**Mus musculus Rprd2 (Regulation of nuclear pre-mRNA domain-containing protein 2)**

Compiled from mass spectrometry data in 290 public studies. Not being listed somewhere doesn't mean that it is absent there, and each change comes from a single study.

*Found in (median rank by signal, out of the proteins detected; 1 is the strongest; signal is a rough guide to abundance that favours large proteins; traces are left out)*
* 3T3-L1 adipocytes  rank 250 of 3000 (1 study)
* B cells  rank 790 of 6000 (3 studies, 480 to 1700)
* primary neurons  rank 970 of 9200 (1 study)
* T cells  rank 1000 of 6100 (3 studies, 1000 to 3800)
* NSC-34 cells  rank 1200 of 6300 (1 study)
* embryo head  rank 1400 of 7400 (1 study)
* lymph node T cells  rank 1500 of 7000 (1 study)
* cortical neurons (Mus musculus with West Nile virus)  rank 1300 of 4800 (1 study)
* spleen B cells  rank 1500 of 5900 (2 studies, 1400 to 1500)
* MIN6 cells  rank 1800 of 8300 (1 study)
* activated B cells  rank 1700 of 7800 (2 studies, 1700 to 1800)
* blood progenitor cells  rank 2000 of 8300 (1 study)
* E0771 cells  rank 1700 of 6000 (1 study)
* N9 microglia  rank 1800 of 6300 (1 study)
* ML-1 cells  rank 1900 of 7000 (1 study)
* pancreatic islets  rank 2100 of 8400 (3 studies, 1900 to 3200)
* MutuDC cells  rank 1900 of 6400 (1 study)
* anterior presomitic mesoderm  rank 2200 of 7500 (1 study)
* KP-1 cells  rank 1500 of 3600 (1 study)
* somites  rank 2200 of 7500 (1 study)
* Th2 cells  rank 2200 of 7200 (2 studies, 2000 to 2300)
* Pfa1 cells  rank 1700 of 4100 (1 study)
* podocytes  rank 2200 of 7400 (1 study)
* head  rank 2000 of 5800 (1 study)
* posterior presomitic mesoderm  rank 2300 of 7400 (1 study)
* spinal cord neural stem cells  rank 1900 of 5400 (1 study)
* Th17 cells  rank 2100 of 6000 (1 study)
* MH22a cells  rank 2100 of 6300 (1 study)
* CGR8 cells  rank 2100 of 6000 (1 study)
* preMegE bone marrow progenitors  rank 1800 of 4200 (1 study)
* lineage-negative bone marrow cells  rank 1700 of 4000 (1 study)
* spinal cord stem cell cultures  rank 1900 of 4900 (1 study)
* preCFU-E bone marrow progenitors  rank 1800 of 4400 (1 study)
* spermatogonia  rank 2100 of 5900 (2 studies, 1800 to 2500)
* cardiac outflow tract  rank 2200 of 6200 (1 study)
* IMG microglial cells  rank 2500 of 7700 (2 studies, 2400 to 2500)
* colon epithelium (Mus musculus with Citrobacter rodentium)  rank 2300 of 6300 (1 study)
* colon epithelial cells  rank 2200 of 5800 (4 studies, 1900 to 2800)
* spleen T cells  rank 1700 of 3300 (1 study)
* astrocytes  rank 2400 of 6800 (2 studies, 1700 to 3100)
* KPK cells  rank 1800 of 3700 (1 study)
* AML cells  rank 2200 of 5600 (1 study)
* round spermatids  rank 2300 of 6100 (2 studies, 1700 to 3000)
* activated splenocytes  rank 2100 of 5000 (1 study)
* glomeruli  rank 2900 of 9700 (1 study)
* bone marrow pro/pre-B cells  rank 1900 of 4200 (1 study)
* thymus  rank 2600 of 7900 (2 studies, 2300 to 3000)
* hepatoma cells  rank 2800 of 8600 (1 study)
* marginal zone B cells  rank 2100 of 4900 (1 study)
* splenic marginal zone B cells  rank 2100 of 4900 (1 study)
* naive CD8+ T cells  rank 2100 of 4700 (2 studies, 1700 to 2400)
* spermatocytes  rank 2600 of 7000 (1 study)
* cortical astrocytes  rank 2500 of 6500 (1 study)
* γδT17 cells  rank 2400 of 6100 (1 study)
* cortical GFP-negative cells  rank 1800 of 3200 (1 study)
* mIMCD-3 cells  rank 2300 of 5100 (2 studies, 1700 to 2800)
* neocortex  rank 2300 of 5100 (1 study)
* forebrain  rank 2800 of 7600 (1 study)
* microglia  rank 2700 of 6700 (6 studies, 2200 to 3900)
* cytotoxic T cells  rank 2700 of 6600 (5 studies, 2300 to 3800)
* CD8+ T cells  rank 2800 of 6700 (11 studies, middle half 2200 to 3100)
* immortalized bone marrow-derived macrophages  rank 2300 of 4400 (5 studies, 680 to 3100)
* primary myoblasts  rank 2700 of 6000 (1 study)
* mast cells  rank 2800 of 6600 (1 study)
* embryo  rank 2600 of 5400 (2 studies, 2200 to 2900)
* bone marrow-derived macrophages  rank 2800 of 6300 (5 studies, 1700 to 3900)
* ovary  rank 3000 of 6900 (2 studies, 1900 to 4100)
* spleen  rank 3100 of 7500 (9 studies, middle half 2200 to 3700)
* lung tumor  rank 2500 of 5000 (2 studies, 2200 to 2900)
* cortical neurons  rank 2800 of 6000 (5 studies, 1200 to 4000)
* CD4+ T cells  rank 3000 of 7100 (7 studies, 1500 to 3500)
* embryonic stem cells  rank 2700 of 5300 (17 studies, middle half 2500 to 3000)
* peritoneal exudate cells  rank 2500 of 4700 (1 study)
* naive CD4+ T cells  rank 2300 of 3800 (2 studies, 2000 to 2500)
* activated CD4+ T cells  rank 2500 of 4600 (2 studies, 2400 to 2600)
* fibroblasts  rank 2900 of 6400 (2 studies, 2300 to 3600)
* embryonic fibroblasts  rank 3000 of 6700 (15 studies, middle half 2800 to 3700)
* testis  rank 3000 of 6600 (6 studies, 250 to 4600)
* bone marrow inflammatory monocytes  rank 3100 of 6700 (1 study)
* natural killer cells  rank 2500 of 4600 (2 studies, 2000 to 3100)
* BV-2 cells  rank 3000 of 6200 (3 studies, 2800 to 3800)
* pluripotent stem cells  rank 3200 of 7000 (1 study)
* BMA3.1A7 cells  rank 2800 of 5500 (1 study)
* brain  rank 3100 of 6600 (9 studies, middle half 2500 to 3700)
* bone marrow monocytes  rank 2500 of 4100 (1 study)
* Ba/F3 cells  rank 2800 of 5300 (2 studies, 2700 to 3000)
* embryonic cerebral cortex  rank 3000 of 6200 (2 studies, 2700 to 3400)
* muscle  rank 2300 of 3500 (1 study)
* bone marrow neutrophils  rank 2500 of 4200 (1 study)
* lung fibroblasts  rank 3300 of 7100 (1 study)
* liver endothelial cells  rank 2500 of 4100 (1 study)
* retinal progenitor cells  rank 2700 of 4700 (1 study)
* glomerulus  rank 3400 of 7400 (2 studies, 2900 to 4000)
* spinal cord macrophages  rank 3700 of 8400 (1 study)
* intestinal epithelial cells  rank 3500 of 7300 (1 study)
* intestinal crypts  rank 2600 of 4100 (1 study)
* kidney medullary cells  rank 2700 of 4200 (1 study)
* peritoneal mast cells  rank 2800 of 4700 (1 study)
* neural retina  rank 3300 of 6200 (2 studies, 3200 to 3300)
* muscle stem cells  rank 3200 of 5900 (2 studies, 3000 to 3400)
* cerebellum  rank 3500 of 6700 (4 studies, 1800 to 4100)
* RAW264.7 cells  rank 2900 of 4900 (3 studies, 1600 to 3300)
* femur  rank 3300 of 6200 (1 study)
* J774A.1 cells  rank 3300 of 5900 (1 study)
* lung adenocarcinoma cells  rank 3200 of 5500 (1 study)
* Neuro-2a cells  rank 3700 of 7200 (2 studies, 3500 to 3800)
* macrophages  rank 3200 of 5500 (2 studies, 3000 to 3500)
* LLC cells  rank 3200 of 5500 (1 study)
* retina  rank 3400 of 5900 (6 studies, 2600 to 4000)
* GT1-7 cells  rank 2800 of 4200 (1 study)
* LM3 cells  rank 3300 of 5800 (1 study)
* pelvis  rank 3400 of 6100 (1 study)
* NIH-3T3 cells  rank 3700 of 6800 (3 studies, 2200 to 4200)
* striatum  rank 3600 of 6500 (3 studies, 3000 to 4300)
* heart  rank 3400 of 6000 (2 studies, 2000 to 4900)
* C2C12 cells  rank 3800 of 7200 (1 study)
* gastruloids  rank 3200 of 5000 (1 study)
* thalamus  rank 4300 of 8800 (1 study)
* liver sinusoidal endothelial cells  rank 3700 of 6500 (1 study)
* forearm bone  rank 3700 of 6400 (1 study)
* cancer-associated fibroblasts  rank 3400 of 5500 (1 study)
* cortex  rank 3800 of 6700 (1 study)
* pancreatic cancer cells  rank 3900 of 7100 (1 study)
* forebrain excitatory neurons  rank 3200 of 4700 (1 study)
* pancreatic epithelial cells  rank 3500 of 5400 (1 study)
* lung  rank 3800 of 6600 (7 studies, 2600 to 5000)
* neuroblastoma tumor  rank 4300 of 8200 (2 studies, 4100 to 4500)
* hippocampal neurons  rank 4300 of 8000 (1 study)
* B16 cells  rank 3600 of 5600 (1 study)
* bEnd.3 cells  rank 3600 of 5600 (1 study)
* immortalized macrophages  rank 3400 of 4900 (1 study)
* kidney  rank 4700 of 9400 (2 studies, 4400 to 5000)
* hepatocytes  rank 4300 of 7700 (2 studies, 3600 to 5000)
* small intestine  rank 3600 of 5200 (1 study)
* distal colon  rank 3800 of 6000 (1 study)
* B16-F10 cells  rank 4300 of 7400 (1 study)
* kidney tubules  rank 3700 of 5600 (1 study)
* Hepa 1-6 cells  rank 4400 of 7800 (1 study)
* intestine  rank 4500 of 7800 (2 studies, 3900 to 5000)
* peritoneal macrophages  rank 4200 of 6800 (1 study)
* liver  rank 4400 of 7300 (14 studies, middle half 3200 to 4700)
* kidney glomerulus  rank 4800 of 8800 (1 study)
* prefrontal cortex  rank 4100 of 6200 (1 study)
* blood myeloid cells  rank 4100 of 6000 (1 study)
* ileum  rank 4100 of 6100 (1 study)
* paw skin  rank 4500 of 6900 (2 studies, 4300 to 4600)
* hippocampus  rank 4600 of 7300 (5 studies, 3000 to 5500)
* colon  rank 5300 of 9400 (2 studies, 5100 to 5500)
* brain endothelial cells  rank 4400 of 6400 (2 studies, 3800 to 4900)
* large intestine  rank 4700 of 7300 (1 study)
* cerebral cortex  rank 4500 of 6700 (4 studies, 1900 to 5200)
* hematopoietic progenitor cells  rank 4600 of 6600 (1 study)
* cultured microglia  rank 4800 of 7000 (1 study)
* pancreas  rank 5200 of 7900 (1 study)
* thoracic aorta  rank 5300 of 7900 (1 study)

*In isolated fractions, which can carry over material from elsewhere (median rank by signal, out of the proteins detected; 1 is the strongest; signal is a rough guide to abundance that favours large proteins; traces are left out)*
* RAW264.7 cells, phagosomes  rank 42 of 2800 (1 study)
* forebrain excitatory neurons, nucleus  rank 360 of 2100 (1 study)
* brain, nucleus  rank 520 of 3100 (1 study)
* liver, nucleus  rank 550 of 2800 (1 study)
* bone marrow-derived dendritic cells, phagosomes  rank 520 of 2300 (1 study)
* embryonic stem cells, nucleus  rank 780 of 4900 (2 studies, 420 to 1100)
* C2C12 cells, nucleus  rank 860 of 5800 (1 study)
* brain, pericentric heterochromatin  rank 670 of 2800 (1 study)
* early differentiated embryonic stem cells, chromatin  rank 830 of 4200 (1 study)
* pluripotent stem cells, chromatin  rank 990 of 5600 (1 study)
* embryonic stem cells, chromatin  rank 810 of 3400 (4 studies, 480 to 1600)
* embryonic stem cells, nuclear extract  rank 1100 of 3800 (1 study)
* epiblast stem cells, chromatin  rank 1100 of 4000 (1 study)

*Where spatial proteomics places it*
* nucleus, non-chromatin  E14TG2a cells
* nucleus, including nuclear pore complex  cortical neurons

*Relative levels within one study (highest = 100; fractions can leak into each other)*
* microglia 100, BV-2 cells 30, cultured microglia 13
* fractions of neural stem cells: nucleus 100, whole 25, cytosol 3
* cerebellum 100, olfactory bulb 66, frontal cortex 46, septum 45, down to striatum 40

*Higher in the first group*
* wild-type Citrobacter rodentium infection vs uninfected [intestinal epithelial cells isolated from the colon of mice]: 1.6-fold (n=2)

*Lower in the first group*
* TLR9 ligand added vs none, in wild-type B cells stimulated with anti-IgM and anti-CD40 [splenic CD23+ B cells from mice, purified and stimulated in vitro]: 1.3-fold (n=4)
* TLR9 ligand added vs none, in Rock1 knockout B cells stimulated with anti-IgM and anti-CD40 [splenic CD23+ B cells from mice, purified and stimulated in vitro]: 1.4-fold (n=4)
* Compound 27 Elovl1 inhibitor (7 days) vs vehicle [membrane fraction of bone marrow cells from INR leukemic mice co-cultured with bone marrow endothelial cells]: 2.7-fold (n=3)
* 4 weeks vs 1 week of age [kidney of C57BL/6J mice]: 1.9-fold (n=10)
* IgE, IL-4 and IL-33 vs untreated [cultured primary mouse mast cells]: 1.7-fold (n=4)
* Cln3Δex7/8 homozygous vs control, at 12 months of age [acutely isolated (CD11b MACS) microglia from mice]: 1.7-fold (n=4)
* beta-cell Vps41 knockout vs floxed control [pancreatic islets of female mice]: 1.7-fold (n=3)
* round spermatids vs late diplotene spermatocytes [sorted male germ cells from mouse testis]: 1.5-fold (n=3)

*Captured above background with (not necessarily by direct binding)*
* BirA*-Roquin-1 pull-down vs BirA* alone [streptavidin pull-downs of BirA*-fusion proximity labeling in mouse embryonic fibroblasts (MEFs)]: 3.6-fold (n=4)
* Flag-SUZ12-L pull-down vs untagged Suz12 knockout [anti-FLAG pull-downs from nuclear extracts of mouse embryonic stem cells]: quantified only in SUZ12-L rescue (n=3)
* biotin-labelled p300 proximity pull-down vs no-biotin control [streptavidin pull-downs from mouse gastruloids expressing a p300 proximity-labelling fusion]: quantified only in Plus biotin (n=3)
* pSer2-RNAPII pull-down vs IgG control [anti-pSer2-RNAPII immunoprecipitates from mouse embryonic fibroblasts vs anti-IgG control immunoprecipitates from mouse embryonic fibroblasts]: quantified only in pSer2-RNAPII IP (n=3)
* MCM2-TurboID pull-down vs control [streptavidin pull-downs of biotinylated proteins from S-phase synchronized mouse NIH3T3 cells]: quantified only in MCM2 (n=2)

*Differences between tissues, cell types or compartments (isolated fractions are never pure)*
* cerebellum vs frontal cortex [Mus musculus]: 2.1-fold higher (n=8)
* lung vs liver, ZT7 [Mus musculus nuclear extract]: 1.6-fold lower (n=3)
* nucleus vs whole cell input [mouse neural stem cells]: 4.1-fold higher (n=4)
* nucleus vs cytosol [mouse neural stem cells]: 32-fold higher (n=4)

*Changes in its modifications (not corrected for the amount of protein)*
* S1040 phosphorylation (Q6NXI6): high KCl (56 mM, 5 min) vs low KCl (5.6 mM, 5 min) [cultured hippocampal neurons from mouse embryos (DIV21)]: 1.8-fold higher (n=4)
* S1086 phosphorylation (Q6NXI6): high KCl (56 mM, 5 min) vs low KCl (5.6 mM, 5 min) [cultured hippocampal neurons from mouse embryos (DIV21)]: 1.6-fold higher (n=4)
* S1117 phosphorylation (Q6NXI6): insulin (100 nM, 10 min) vs no insulin, in control cells [mouse 3T3-L1 adipocytes differentiated in culture]: 7.9-fold higher (n=6)
* S1117 phosphorylation (Q6NXI6): insulin (100 nM, 10 min) vs no insulin, in dexamethasone-treated cells [mouse 3T3-L1 adipocytes differentiated in culture]: 3.8-fold higher (n=4)
* S1117 phosphorylation (Q6NXI6): insulin (100 nM, 10 min) vs no insulin, in MPQ-treated cells [mouse 3T3-L1 adipocytes differentiated in culture]: 9.9-fold higher (n=4)
* S1117 phosphorylation (Q6NXI6): insulin (100 nM, 10 min) vs no insulin, in antimycin A-treated cells [mouse 3T3-L1 adipocytes differentiated in culture]: 3.2-fold higher (n=4); this study has 2 more such comparisons
* S1117 phosphorylation (Q6NXI6): ruxolitinib and EPO vs EPO alone, wild-type JAK2 [mouse Ba/F3 pro-B cells expressing JAK2]: 3.4-fold lower (n=4)
* S1117 phosphorylation (Q6NXI6): 32 °C vs 37 °C, both in 350 mOsm/l medium [quiescent primary lung fibroblasts from mice, grown to confluence in culture]: 2.4-fold lower (n=2)
* S1203 phosphorylation (Q6NXI6): HBSS starvation (1 h) vs fed DMEM, in ULK1-re-expressing cells [ULK1/ULK2 double knockout mouse embryonic fibroblasts]: 1.8-fold lower (n=5)
* S1255 phosphorylation (Q6NXI6): TrkC D240A;D242A knock-in vs wild type [hippocampus of 4-week-old mice]: 1.5-fold higher (n=4)
* S1408 phosphorylation (Q6NXI6): insulin (100 nM, 10 min) vs no insulin, in MPQ-treated cells [mouse 3T3-L1 adipocytes differentiated in culture]: quantified only in MPQ insulin (n=4)
* S1408 phosphorylation (Q6NXI6): dexamethasone vs untreated, both insulin-stimulated [mouse 3T3-L1 adipocytes differentiated in culture]: 1.6-fold higher (n=4)
* S374 phosphorylation (Q6NXI6): ruxolitinib and EPO vs EPO alone, wild-type JAK2 [mouse Ba/F3 pro-B cells expressing JAK2]: 3.4-fold higher (n=4)
* S392 phosphorylation (Q6NXI6): JAK2 V617F vs wild-type JAK2, both untreated [mouse Ba/F3 pro-B cells expressing JAK2]: 1.8-fold higher (n=4)
* S392 phosphorylation (Q6NXI6): ruxolitinib and EPO vs EPO alone, wild-type JAK2 [mouse Ba/F3 pro-B cells expressing JAK2]: 1.9-fold higher (n=4)
* S504 phosphorylation (Q6NXI6): EPO vs untreated, wild-type JAK2 [mouse Ba/F3 pro-B cells expressing JAK2]: 1.8-fold lower (n=4)
* S504 phosphorylation (Q6NXI6): ruxolitinib and EPO vs EPO alone, wild-type JAK2 [mouse Ba/F3 pro-B cells expressing JAK2]: 1.9-fold higher (n=4)
* S506 phosphorylation (Q6NXI6): TNF vs untreated, both unstimulated [mouse 3T3-L1 adipocytes differentiated in culture]: 2.7-fold lower (n=4)
* S612 phosphorylation (Q6NXI6): pilocarpine-induced status epilepticus vs mock treatment, both 4 h after, diazepam given to both [hippocampus of adult male C57BL/6N mice]: 1.3-fold lower (n=4)
* S612 phosphorylation (Q6NXI6): 32 °C vs 37 °C, both in 350 mOsm/l medium [quiescent primary lung fibroblasts from mice, grown to confluence in culture]: 1.3-fold higher (n=2)
* S633 phosphorylation (Q6NXI6): JAK2 V617F vs wild-type JAK2, both untreated [mouse Ba/F3 pro-B cells expressing JAK2]: 1.5-fold lower (n=4)
* S633 phosphorylation (Q6NXI6): 450 mOsm/l medium vs 350 mOsm/l control, both at 37 °C [quiescent primary lung fibroblasts from mice, grown to confluence in culture]: 1.4-fold higher (n=2)
* S738 phosphorylation (Q6NXI6): JAK2 V617F vs wild-type JAK2, both untreated [mouse Ba/F3 pro-B cells expressing JAK2]: 2.4-fold lower (n=4)
* S738 phosphorylation (Q6NXI6): EPO vs untreated, wild-type JAK2 [mouse Ba/F3 pro-B cells expressing JAK2]: 2-fold lower (n=4)
* S738 phosphorylation (Q6NXI6): ruxolitinib and EPO vs EPO alone, wild-type JAK2 [mouse Ba/F3 pro-B cells expressing JAK2]: 1.6-fold higher (n=4)
* S777 phosphorylation (Q6NXI6): quizartinib (1.5 h) vs untreated [mouse Ba/F3 cells expressing FLT3-ITD with the insertion in the juxtamembrane domain]: 2.3-fold higher (n=4)
* S780 phosphorylation (Q6NXI6): ruxolitinib and EPO vs EPO alone, wild-type JAK2 [mouse Ba/F3 pro-B cells expressing JAK2]: 2.2-fold higher (n=4)
* S947 phosphorylation (Q6NXI6): Ybx1 shRNA knockdown vs non-targeting shRNA [mouse Ba/F3 pro-B cells expressing JAK2 V617F]: 1.8-fold higher (n=4)
* S947 and/or S949 phosphorylation (Q6NXI6): JAK2 V617F vs wild-type JAK2, both untreated [mouse Ba/F3 pro-B cells expressing JAK2]: 3-fold lower (n=4)
* S947 and/or S949 phosphorylation (Q6NXI6): EPO vs untreated, wild-type JAK2 [mouse Ba/F3 pro-B cells expressing JAK2]: 3.2-fold lower (n=4)
* S947 and/or S949 phosphorylation (Q6NXI6): ruxolitinib and EPO vs EPO alone, wild-type JAK2 [mouse Ba/F3 pro-B cells expressing JAK2]: 1.8-fold higher (n=4)
* S949 phosphorylation (Q6NXI6): Ybx1 shRNA knockdown vs non-targeting shRNA [mouse Ba/F3 pro-B cells expressing JAK2 V617F]: 1.8-fold higher (n=4)
* S987 phosphorylation (Q6NXI6): insulin (100 nM, 10 min) vs no insulin, in control cells [mouse 3T3-L1 adipocytes differentiated in culture]: 1.8-fold higher (n=6)
* T376 phosphorylation (Q6NXI6): 450 mOsm/l medium vs 350 mOsm/l control, both at 37 °C [quiescent primary lung fibroblasts from mice, grown to confluence in culture]: 2.1-fold lower (n=2)
* T742 phosphorylation (Q6NXI6): JAK2 V617F vs wild-type JAK2, both untreated [mouse Ba/F3 pro-B cells expressing JAK2]: 2-fold lower (n=4)
* T742 phosphorylation (Q6NXI6): EPO vs untreated, wild-type JAK2 [mouse Ba/F3 pro-B cells expressing JAK2]: 2.6-fold lower (n=4)
* T742 phosphorylation (Q6NXI6): ruxolitinib and EPO vs EPO alone, wild-type JAK2 [mouse Ba/F3 pro-B cells expressing JAK2]: 1.7-fold higher (n=4)
* T742 phosphorylation (Q6NXI6): quizartinib (24 h) vs untreated [mouse Ba/F3 cells expressing FLT3-ITD with the insertion in the juxtamembrane domain]: 1.7-fold higher (n=4)
* T742 phosphorylation (Q6NXI6): quizartinib (24 h) vs untreated [mouse Ba/F3 cells expressing FLT3-ITD with the insertion in the tyrosine kinase domain]: 3.3-fold higher (n=4)